**faah2a, Fatty-acid amide hydrolase 2-A in Danio rerio**

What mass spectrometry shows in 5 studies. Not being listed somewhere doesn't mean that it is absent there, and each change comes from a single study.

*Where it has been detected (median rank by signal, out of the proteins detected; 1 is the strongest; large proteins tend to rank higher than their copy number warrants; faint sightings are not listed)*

* sperm [no. 680 of 4700 (1 study)]
* retina [no. 590 of 1300 (1 study)]
* liver [no. 2600 of 5200 (1 study)]
* ventricle [no. 3000 of 5000 (1 study)]
* PAC2 cells [no. 3500 of 6400 (1 study)]